## FMP16 Protein FMP16, mitochondrial, Saccharomyces cerevisiae [Q12497]

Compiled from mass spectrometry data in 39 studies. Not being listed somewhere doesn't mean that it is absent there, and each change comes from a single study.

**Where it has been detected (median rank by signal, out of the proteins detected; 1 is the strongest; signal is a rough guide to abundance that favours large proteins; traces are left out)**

- colonies	rank 190 of 2500 (1 study)
- cultured cells	rank 880 of 3200 (32 studies, middle half 540 to 1400)
- meiotic cells	rank 950 of 2600 (1 study)

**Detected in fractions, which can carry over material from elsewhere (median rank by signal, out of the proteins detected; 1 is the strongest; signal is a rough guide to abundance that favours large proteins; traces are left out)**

- cultured cells, vacuoles	rank 440 of 2000 (1 study)

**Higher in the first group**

- tunicamycin (4 h) vs untreated [wild-type Saccharomyces cerevisiae cells grown in SCD medium]: quantified only in WT tunicamycin 4 h (n=4)
- 2 h glycerol at 37°C vs glucose, wild type [Saccharomyces cerevisiae BY4741 cells]: 5.2x (n=4)
- 2 ug/ml tunicamycin (3 h) vs untreated [whole-cell homogenate of Saccharomyces cerevisiae (strain SSY122) cells grown in SCD medium]: quantified only in tunicamycin (n=3)
- prior heat shock vs no heat shock, 1 h glucose starvation [haploid Saccharomyces cerevisiae cells grown in SCD medium]: 8.4x (n=4)
- prior heat shock vs no heat shock, 20 h glucose starvation [haploid Saccharomyces cerevisiae cells grown in SCD medium]: 5.6x (n=4)
- prior heat shock vs no heat shock, 1 h glucose starvation with antimycin A [haploid Saccharomyces cerevisiae cells grown in SCD medium]: 3.3x (n=4)
- prior heat shock vs no heat shock, 20 h glucose starvation with antimycin A [haploid Saccharomyces cerevisiae cells grown in SCD medium]: 3.1x (n=4)

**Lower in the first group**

- whi2 deletion vs wild type [Saccharomyces cerevisiae P1 strain colonies grown 4 days on GMA medium]: 1.9x (n=3)
- psr1 psr2 double deletion vs wild type [Saccharomyces cerevisiae P1 strain colonies grown 4 days on GMA medium]: 2.5x (n=3)
- 2 h recovery vs YPE growth, wild type [Saccharomyces cerevisiae cells]: 1.8x (n=3)
- PMR1 deletion vs wild type [Saccharomyces cerevisiae cells grown on synthetic minimal glucose medium for 24 h]: 2x (n=3)
- pho81 deletion vs wild type, both under phosphate starvation [Saccharomyces cerevisiae W303-derived yeast cells]: 8.1x (n=3)
- atg13 pho81 double deletion vs wild type, both under phosphate starvation [Saccharomyces cerevisiae W303-derived yeast cells]: 8.3x (n=3)
- Su9 presequence-Mge1 vs native Mge1, both under PSD1 overexpression stress [whole-cell lysates of W303 yeast expressing V5-Pdr3]: 1.8x (n=3)